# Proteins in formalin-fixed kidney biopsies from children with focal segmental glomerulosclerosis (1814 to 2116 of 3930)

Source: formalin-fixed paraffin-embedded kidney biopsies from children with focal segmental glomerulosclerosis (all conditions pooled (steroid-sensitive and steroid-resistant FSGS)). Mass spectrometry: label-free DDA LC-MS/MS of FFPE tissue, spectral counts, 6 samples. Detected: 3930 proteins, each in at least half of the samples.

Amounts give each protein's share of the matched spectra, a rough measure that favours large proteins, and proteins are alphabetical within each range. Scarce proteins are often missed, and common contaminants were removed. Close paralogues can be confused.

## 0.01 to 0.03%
ATP-binding cassette sub-family B member 6 (ABCB6) [Q9NP58]
ATP-binding cassette sub-family E member 1 (ABCE1) [P61221]
ATP-binding cassette sub-family F member 3 (ABCF3) [Q9NUQ8]
Hydroxyacid-oxoacid transhydrogenase, mitochondrial (ADHFE1) [Q8IWW8]
Acireductone dioxygenase (ADI1) [Q9BV57]
Adipocyte enhancer-binding protein 1 (AEBP1) [Q8IUX7]
Arf-GAP domain and FG repeat-containing protein 1 (AGFG1) [P52594]
1-acyl-sn-glycerol-3-phosphate acyltransferase alpha (AGPAT1) [Q99943]
N-acetylglucosamine-6-phosphate deacetylase (AMDHD2) [Q9Y303]
AMP deaminase 2 (AMPD2) [Q01433]
Aminomethyltransferase, mitochondrial (AMT) [P48728]
MICOS complex subunit MIC26 (APOO) [Q9BUR5]
Arf-GAP with Rho-GAP domain, ANK repeat and PH domain-containing protein 1 (ARAP1) [Q96P48]
Arfaptin-1 (ARFIP1) [P53367]
Rho guanine nucleotide exchange factor 1 (ARHGEF1) [Q92888]
ADP-ribosylation factor-like protein 2 (ARL2) [P36404]
Arylsulfatase L (ARSL) [P51690]
Outer mitochondrial transmembrane helix translocase (ATAD1) [Q8NBU5]
ATP synthase F(1) complex subunit delta, mitochondrial (ATP5F1D) [P30049]
ATP synthase mitochondrial F1 complex assembly factor 1 (ATPAF1) [Q5TC12]
Ataxin-10 (ATXN10) [Q9UBB4]
Biotinidase (BTD) [P43251]
Transcription factor BTF3 (BTF3) [P20290]
Mitotic checkpoint protein BUB3 (BUB3) [O43684]
Complement component C8 beta chain (C8B) [P07358]
Caprin-1 (CAPRIN1) [Q14444]
F-actin-uncapping protein LRRC16A (CARMIL1) [Q5VZK9]
Chromobox protein homolog 3 (CBX3) [Q13185]
Coiled-coil domain-containing protein 6 (CCDC6) [Q16204]
Coiled-coil domain-containing protein 93 (CCDC93) [Q567U6]
Hsp90 co-chaperone Cdc37 (CDC37) [Q16543]
Chitinase domain-containing protein 1 (CHID1) [Q9BWS9]
CDGSH iron-sulfur domain-containing protein 1 (CISD1) [Q9NZ45]
Cordon-bleu protein-like 1 (COBLL1) [Q53SF7]
Collagen alpha-3(IV) chain (COL4A3) [Q01955]
COMM domain-containing protein 2 (COMMD2) [Q86X83]
Coronin-1A (CORO1A) [P31146]
Cytochrome c oxidase subunit 7A2, mitochondrial (COX7A2) [P14406]
C-terminal-binding protein 1 (CTBP1) [Q13363]
Pro-cathepsin H (CTSH) [P09668]
Procathepsin L (CTSL) [P07711]
Cullin-3 (CUL3) [Q13618]
Dolichyl-diphosphooligosaccharide--protein glycosyltransferase subunit DAD1 (DAD1) [P61803]
ATP-dependent RNA helicase DDX19A (DDX19A) [Q9NUU7]
Probable ATP-dependent RNA helicase DDX23 (DDX23) [Q9BUQ8]
ATP-dependent RNA helicase DDX42 (DDX42) [Q86XP3]
DNA fragmentation factor subunit alpha (DFFA) [O00273]
DnaJ homolog subfamily A member 2 (DNAJA2) [O60884]
DnaJ homolog subfamily C member 10 (DNAJC10) [Q8IXB1]
Dermatopontin (DPT) [Q07507]
Thymidylate kinase (DTYMK) [P23919]
Deoxyuridine 5'-triphosphate nucleotidohydrolase, mitochondrial (DUT) [P33316]
Nondiscriminating glutamyl-tRNA synthetase EARS2, mitochondrial (EARS2) [Q5JPH6]
Enhancer of mRNA-decapping protein 4 (EDC4) [Q6P2E9]
Selenocysteine-specific elongation factor (EEFSEC) [P57772]
Translation initiation factor eIF2B subunit delta (EIF2B4) [Q9UI10]
Endoglin (ENG) [P17813]
Ectonucleotide pyrophosphatase/phosphodiesterase family member 1 (ENPP1) [P22413]
Envoplakin (EVPL) [Q92817]
Exocyst complex component 3 (EXOC3) [O60645]
Phenylalanine--tRNA ligase, mitochondrial (FARS2) [O95363]
Filamin-binding LIM protein 1 (FBLIM1) [Q8WUP2]
Fragile X messenger ribonucleoprotein 1 (FMR1) [Q06787]
Protein farnesyltransferase/geranylgeranyltransferase type-1 subunit alpha (FNTA) [P49354]
Glutamate carboxypeptidase 2 (FOLH1) [Q04609]
Extracellular matrix organizing protein FRAS1 (FRAS1) [Q86XX4]
Far upstream element-binding protein 3 (FUBP3) [Q96I24]
RNA-binding protein FXR1 (FXR1) [P51114]
N-acetylgalactosamine kinase (GALK2) [Q01415]
Galactose-1-phosphate uridylyltransferase (GALT) [P07902]
Guanidinoacetate N-methyltransferase (GAMT) [Q14353]
Glutamine amidotransferase-like class 1 domain-containing protein 1 (GATD1) [Q8NB37]
Glutaredoxin-related protein 5, mitochondrial (GLRX5) [Q86SX6]
Glycerate kinase (GLYCTK) [Q8IVS8]
Mannose-1-phosphate guanylyltransferase regulatory subunit alpha (GMPPA) [Q96IJ6]
GMP synthase [glutamine-hydrolyzing] (GMPS) [P49915]
Guanine nucleotide-binding protein G(q) subunit alpha (GNAQ) [P50148]
Glycerol-3-phosphate acyltransferase 3 (GPAT3) [Q53EU6]
COP9 signalosome complex subunit 1 (GPS1) [Q13098]
Phospholipid hydroperoxide glutathione peroxidase GPX4 (GPX4) [P36969]
Growth factor receptor-bound protein 2 (GRB2) [P62993]
Glycogen [starch] synthase, muscle (GYS1) [P13807]
GDH/6PGL endoplasmic bifunctional protein (H6PD) [O95479]
Heme-binding protein 1 (HEBP1) [Q9NRV9]
Histamine N-methyltransferase (HNMT) [P50135]
Isocitrate dehydrogenase [NAD] subunit gamma, mitochondrial (IDH3G) [P51553]
Immunoglobulin heavy constant gamma 2 (IGHG2) [P01859]
Inositol monophosphatase 2 (IMPA2) [O14732]
Probable E3 ubiquitin-protein ligase IRF2BPL (IRF2BPL) [Q9H1B7]
Immunity-related GTPase family Q protein (IRGQ) [Q8WZA9]
Integrin alpha-3 (ITGA3) [P26006]
Importin subunit alpha-3 (KPNA4) [O00629]
Delta(14)-sterol reductase LBR (LBR) [Q14739]
LEM domain-containing protein 2 (LEMD2) [Q8NC56]
Galectin-2 (LGALS2) [P05162]
Lysophospholipid acyltransferase 5 (LPCAT3) [Q6P1A2]
Alpha-2-macroglobulin receptor-associated protein (LRPAP1) [P30533]
Leucine-rich repeat-containing protein 1 (LRRC1) [Q9BTT6]
Protein mago nashi homolog (MAGOH) [P61326]
Alpha-mannosidase 2 (MAN2A1) [Q16706]
Alpha-mannosidase 2C1 (MAN2C1) [Q9NTJ4]
Microtubule-associated protein 1B (MAP1B) [P46821]
Malonyl-CoA-acyl carrier protein transacylase, mitochondrial (MCAT) [Q8IVS2]
Methylmalonyl-CoA epimerase, mitochondrial (MCEE) [Q96PE7]
LRP chaperone MESD (MESD) [Q14696]
Multimerin-2 (MMRN2) [Q9H8L6]
MMS19 nucleotide excision repair protein homolog (MMS19) [Q96T76]
MOB kinase activator 1B (MOB1B) [Q7L9L4]
Large ribosomal subunit protein uL15m (MRPL15) [Q9P015]
Large ribosomal subunit protein bL19m (MRPL19) [P49406]
Large ribosomal subunit protein mL37 (MRPL37) [Q9BZE1]
Large ribosomal subunit protein mL44 (MRPL44) [Q9H9J2]
Large ribosomal subunit protein uL29m (MRPL47) [Q9HD33]
RNA-binding protein Musashi homolog 2 (MSI2) [Q96DH6]
NADH-ubiquinone oxidoreductase chain 5 (MT-ND5) [P03915]
Translation initiation factor IF-2, mitochondrial (MTIF2) [P46199]
Mevalonate kinase (MVK) [Q03426]
Myelin expression factor 2 (MYEF2) [Q9P2K5]
Nucleosome assembly protein 1-like 1 (NAP1L1) [P55209]
Cytochrome c oxidase subunit NDUFA4 (NDUFA4) [O00483]
Acyl carrier protein, mitochondrial (NDUFAB1) [O14561]
NADH dehydrogenase [ubiquinone] iron-sulfur protein 5 (NDUFS5) [O43920]
NADH dehydrogenase [ubiquinone] iron-sulfur protein 7, mitochondrial (NDUFS7) [O75251]
E3 ubiquitin-protein ligase NEDD4-like (NEDD4L) [Q96PU5]
Serine/threonine-protein kinase Nek9 (NEK9) [Q8TD19]
Cysteine desulfurase (NFS1) [Q9Y697]
Nucleoside diphosphate kinase A (NME1) [P15531]
Nephronectin (NPNT) [Q6UXI9]
Sterol-4-alpha-carboxylate 3-dehydrogenase, decarboxylating (NSDHL) [Q15738]
Nucleoside diphosphate-linked moiety X motif 6 (NUDT6) [P53370]
Nuclear pore complex protein Nup155 (NUP155) [O75694]
Platelet-activating factor acetylhydrolase IB subunit alpha1 (PAFAH1B3) [Q15102]
Paralemmin-1 (PALM) [O75781]
Programmed cell death protein 5 (PDCD5) [O14737]
2',5'-phosphodiesterase 12 (PDE12) [Q6L8Q7]
Peroxisomal membrane protein 11B (PEX11B) [O96011]
Profilin-2 (PFN2) [P35080]
GPI-anchor transamidase component PIGS (PIGS) [Q96S52]
Phosphatidylinositol 5-phosphate 4-kinase type-2 gamma (PIP4K2C) [Q8TBX8]
Phosphatidylinositol transfer protein alpha isoform (PITPNA) [Q00169]
Serine/threonine-protein kinase N2 (PKN2) [Q16513]
Phosphomannomutase 2 (PMM2) [O15305]
Phosphopantothenate--cysteine ligase (PPCS) [Q9HAB8]
Peptidyl-prolyl cis-trans isomerase F, mitochondrial (PPIF) [P30405]
Protein phosphatase 1A (PPM1A) [P35813]
Protoporphyrinogen oxidase (PPOX) [P50336]
Protein phosphatase 1 regulatory subunit 12A (PPP1R12A) [O14974]
Protein arginine N-methyltransferase 1 (PRMT1) [Q99873]
U4/U6 small nuclear ribonucleoprotein Prp4 (PRPF4) [O43172]
Pre-mRNA-processing factor 6 (PRPF6) [O94906]
Proteasome subunit beta type-7 (PSMB7) [Q99436]
Proteasome inhibitor PI31 subunit (PSMF1) [Q92530]
Prostaglandin E synthase 3 (PTGES3) [Q15185]
Prostaglandin reductase 2 (PTGR2) [Q8N8N7]
Focal adhesion kinase 1 (PTK2) [Q05397]
KH domain-containing RNA-binding protein QKI (QKI) [Q96PU8]
Ras-related protein Rab-10 (RAB10) [P61026]
Ras-related protein Rab-4B (RAB4B) [P61018]
Double-strand-break repair protein rad21 homolog (RAD21) [O60216]
Ribokinase (RBKS) [Q9H477]
RNA-binding protein 25 (RBM25) [P49756]
RNA-binding protein 3 (RBM3) [P98179]
RNA-binding protein 4 (RBM4) [Q9BWF3]
Retinol-binding protein 1 (RBP1) [P09455]
Reticulocalbin-1 (RCN1) [Q15293]
Receptor expression-enhancing protein 5 (REEP5) [Q00765]
Ribonuclease T2 (RNASET2) [O00584]
Large ribosomal subunit protein uL5 (RPL11) [P62913]
Large ribosomal subunit protein eL21 (RPL21) [P46778]
Large ribosomal subunit protein uL15 (RPL27A) [P46776]
Large ribosomal subunit protein eL31 (RPL31) [P62899]
Large ribosomal subunit protein uL2 (RPL8) [P62917]
Ras-related GTP-binding protein C (RRAGC) [Q9HB90]
Ribosomal L1 domain-containing protein 1 (RSL1D1) [O76021]
RUN and FYVE domain-containing protein 1 (RUFY1) [Q96T51]
Spliceosome associated factor 3, U4/U6 recycling protein (SART3) [Q15020]
Ribosome maturation protein SBDS (SBDS) [Q9Y3A5]
Retinoid-inducible serine carboxypeptidase (SCPEP1) [Q9HB40]
Syntenin-1 (SDCBP) [O00560]
Protein transport protein Sec23B (SEC23B) [Q15437]
Protein adenylyltransferase SelO, mitochondrial (SELENOO) [Q9BVL4]
Kallistatin (SERPINA4) [P29622]
Splicing factor 1 (SF1) [Q15637]
Endophilin-B1 (SH3GLB1) [Q9Y371]
Single Ig IL-1-related receptor (SIGIRR) [Q6IA17]
NAD-dependent protein deacetylase sirtuin-3, mitochondrial (SIRT3) [Q9NTG7]
Na(+)/dicarboxylate cotransporter 3 (SLC13A3) [Q8WWT9]
Neutral amino acid transporter B(0) (SLC1A5) [Q15758]
Solute carrier family 22 member 13 (SLC22A13) [Q9Y226]
Solute carrier family 22 member 2 (SLC22A2) [O15244]
Sulfate anion transporter 1 (SLC26A1) [Q9H2B4]
Proton-coupled amino acid transporter 2 (SLC36A2) [Q495M3]
SRA stem-loop-interacting RNA-binding protein, mitochondrial (SLIRP) [Q9GZT3]
Structural maintenance of chromosomes protein 1A (SMC1A) [Q14683]
Structural maintenance of chromosomes protein 3 (SMC3) [Q9UQE7]
Beta-1-syntrophin (SNTB1) [Q13884]
SNW domain-containing protein 1 (SNW1) [Q13573]
Sorting nexin-12 (SNX12) [Q9UMY4]
Sorting nexin-18 (SNX18) [Q96RF0]
Protein SON (SON) [P18583]
Spondin-1 (SPON1) [Q9HCB6]
Signal recognition particle subunit SRP68 (SRP68) [Q9UHB9]
Serine/arginine-rich splicing factor 6 (SRSF6) [Q13247]
Cohesin subunit SA-1 (STAG1) [Q8WVM7]
Syntaxin-12 (STX12) [Q86Y82]
Syntaxin-8 (STX8) [Q9UNK0]
FACT complex subunit SPT16 (SUPT16H) [Q9Y5B9]
Synaptojanin-2-binding protein (SYNJ2BP) [P57105]
TAR DNA-binding protein 43 (TARDBP) [Q13148]
TBC1 domain family member 13 (TBC1D13) [Q9NVG8]
Transcription elongation regulator 1 (TCERG1) [O14776]
Threonine synthase-like 1 (THNSL1) [Q8IYQ7]
Mitochondrial import inner membrane translocase subunit Tim13 (TIMM13) [Q9Y5L4]
Complex I assembly factor TIMMDC1, mitochondrial (TIMMDC1) [Q9NPL8]
Transmembrane emp24 domain-containing protein 4 (TMED4) [Q7Z7H5]
Transmembrane emp24 domain-containing protein 7 (TMED7) [Q9Y3B3]
Transmembrane emp24 domain-containing protein 9 (TMED9) [Q9BVK6]
Transmembrane protein 126A (TMEM126A) [Q9H061]
Transmembrane protein 33 (TMEM33) [P57088]
182 kDa tankyrase-1-binding protein (TNKS1BP1) [Q9C0C2]
Tumor protein D52 (TPD52) [P55327]
Translationally-controlled tumor protein (TPT1) [P13693]
Transformer-2 protein homolog beta (TRA2B) [P62995]
Cdc42-interacting protein 4 (TRIP10) [Q15642]
E3 ubiquitin-protein ligase TRIP12 (TRIP12) [Q14669]
tRNA methyltransferase 10 homolog C (TRMT10C) [Q7L0Y3]
Translin (TSN) [Q15631]
Tubulin beta-3 chain (TUBB3) [Q13509]
Tubulin beta-4A chain (TUBB4A) [P04350]
Thioredoxin, mitochondrial (TXN2) [Q99757]
Nucleolar transcription factor 1 (UBTF) [P17480]
UBX domain-containing protein 1 (UBXN1) [Q04323]
UBX domain-containing protein 4 (UBXN4) [Q92575]
Ubiquitin carboxyl-terminal hydrolase isozyme L1 (UCHL1) [P09936]
Ubiquitin carboxyl-terminal hydrolase isozyme L5 (UCHL5) [Q9Y5K5]
Cytochrome b-c1 complex subunit 9 (UQCR10) [Q9UDW1]
Ubiquitin carboxyl-terminal hydrolase 10 (USP10) [Q14694]
Vasodilator-stimulated phosphoprotein (VASP) [P50552]
Vacuolar protein sorting-associated protein 16 homolog (VPS16) [Q9H269]
Vacuolar protein sorting-associated protein 33A (VPS33A) [Q96AX1]
Vacuolar protein-sorting-associated protein 36 (VPS36) [Q86VN1]
WD repeat-containing protein 13 (WDR13) [Q9H1Z4]
Tyrosine--tRNA ligase, cytoplasmic (YARS1) [P54577]
Y-box-binding protein 1 (YBX1) [P67809]
14-3-3 protein eta (YWHAH) [Q04917]

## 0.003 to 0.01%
ATP-binding cassette sub-family C member 2 (ABCC2) [Q92887]
Actin-related protein 10 (ACTR10) [Q9NZ32]
Anoctamin-6 (ANO6) [Q4KMQ2]
Bleomycin hydrolase (BLMH) [Q13867]
Carbonic anhydrase 4 (CA4) [P22748]
Caveolae-associated protein 2 (CAVIN2) [O95810]
HLA class II histocompatibility antigen gamma chain (CD74) [P04233]
Ceramide synthase 2 (CERS2) [Q96G23]
Cofilin-2 (CFL2) [Q9Y281]
Calponin-2 (CNN2) [Q99439]
Tyrosine-protein kinase CSK (CSK) [P41240]
Derlin-1 (DERL1) [Q9BUN8]
Cytoplasmic dynein 1 light intermediate chain 1 (DYNC1LI1) [Q9Y6G9]
Cytoplasmic dynein 1 light intermediate chain 2 (DYNC1LI2) [O43237]
Eukaryotic translation initiation factor 5B (EIF5B) [O60841]
Junctional adhesion molecule A (F11R) [Q9Y624]
Protein FAM98B (FAM98B) [Q52LJ0]
Lysosomal acid glucosylceramidase (GBA1) [P04062]
Ganglioside GM2 activator (GM2A) [P17900]
Host cell factor 1 (HCFC1) [P51610]
E3 ubiquitin-protein ligase HECTD3 (HECTD3) [Q5T447]
Inositol 1,4,5-trisphosphate-gated calcium channel ITPR1 (ITPR1) [Q14643]
Ragulator complex protein LAMTOR2 (LAMTOR2) [Q9Y2Q5]
Ragulator complex protein LAMTOR5 (LAMTOR5) [O43504]
Large ribosomal subunit protein uL24m (MRPL24) [Q96A35]
Large ribosomal subunit protein mL49 (MRPL49) [Q13405]
Small ribosomal subunit protein mS35 (MRPS35) [P82673]
Alpha-N-acetylgalactosaminidase (NAGA) [P17050]
NADH dehydrogenase [ubiquinone] iron-sulfur protein 4, mitochondrial (NDUFS4) [O43181]
Adaptin ear-binding coat-associated protein 2 (NECAP2) [Q9NVZ3]
Cytosolic Fe-S cluster assembly factor NUBP2 (NUBP2) [Q9Y5Y2]
InaD-like protein (PATJ) [Q8NI35]
Pre-B-cell leukemia transcription factor-interacting protein 1 (PBXIP1) [Q96AQ6]
Programmed cell death protein 4 (PDCD4) [Q53EL6]
[Pyruvate dehydrogenase (acetyl-transferring)] kinase isozyme 3, mitochondrial (PDK3) [Q15120]
Prefoldin subunit 6 (PFDN6) [O15212]
26S proteasome non-ATPase regulatory subunit 4 (PSMD4) [P55036]
Pseudouridylate synthase 1 homolog (PUS1) [Q9Y606]
Receptor expression-enhancing protein 6 (REEP6) [Q96HR9]
Ribosomal protein eS27-like (RPS27L) [Q71UM5]
Scaffold attachment factor B1 (SAFB) [Q15424]
SAP domain-containing ribonucleoprotein (SARNP) [P82979]
NAD-dependent protein deacylase sirtuin-5, mitochondrial (SIRT5) [Q9NXA8]
Choline transporter-like protein 2 (SLC44A2) [Q8IWA5]
SUN domain-containing protein 1 (SUN1) [O94901]
TBC1 domain family member 10A (TBC1D10A) [Q9BXI6]
TBC1 domain family member 4 (TBC1D4) [O60343]
Transducin beta-like protein 2 (TBL2) [Q9Y4P3]
THO complex subunit 2 (THOC2) [Q8NI27]
Thrombospondin type-1 domain-containing protein 4 (THSD4) [Q6ZMP0]
Transmembrane 9 superfamily member 4 (TM9SF4) [Q92544]
Thioredoxin-related transmembrane protein 2 (TMX2) [Q9Y320]
DNA topoisomerase 1 (TOP1) [P11387]
Thioredoxin-like protein 1 (TXNL1) [O43396]
Ubiquitin-conjugating enzyme E2 K (UBE2K) [P61086]
UDP-glucuronosyltransferase 3A1 (UGT3A1) [Q6NUS8]
Vacuolar protein sorting-associated protein 33B (VPS33B) [Q9H267]
Xaa-Pro aminopeptidase 3 (XPNPEP3) [Q9NQH7]